**TGF-beta treatment of human iPSC-derived cardiomyocytes: whole-cell proteome**

Human induced pluripotent stem cell-derived cardiomyocytes were exposed to 5 ng/mL TGF-beta or to saline. TGF-beta is a pro-fibrotic cytokine that signals through SMAD transcription factors, and here it was used to induce cardiomyocyte dysfunction. Medium conditioned by these cells was later used to stimulate cardiac fibroblasts.

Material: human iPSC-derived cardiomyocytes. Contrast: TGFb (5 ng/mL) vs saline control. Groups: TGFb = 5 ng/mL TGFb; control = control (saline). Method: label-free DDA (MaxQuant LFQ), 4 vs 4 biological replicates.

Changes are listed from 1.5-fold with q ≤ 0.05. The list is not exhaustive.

Of 2418 proteins tested, 6 were higher and none lower in “TGFb” than in “control”.

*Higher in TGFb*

| gene | accession | protein | factor |
| --- | --- | --- | --- |
| CRABP2 | P29373 | Cellular retinoic acid-binding protein 2 | 5.4× |
| NAGLU | P54802 | Alpha-N-acetylglucosaminidase | 2.7× |
| NCAM1 | P13591 | Neural cell adhesion molecule 1 | 1.7× |

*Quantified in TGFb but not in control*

| symbol | accession | name | replicates detected |
| --- | --- | --- | --- |
| LEFTY2/LEFTY1 | O00292 | Left-right determination factor 2 | 4/4 |
| ASS1 | P00966 | Argininosuccinate synthase | 4/4 |
| POFUT1 | Q9H488 | GDP-fucose protein O-fucosyltransferase 1 | 4/4 |

A handful of proteins pass the test, all upward. LEFTY1/LEFTY2, classic targets of TGF-beta/Nodal-SMAD signalling, appear with treatment and were not detected in controls, as were argininosuccinate synthase and POFUT1. Among proteins detected in both groups, cellular retinoic acid-binding protein 2 shows the largest rise.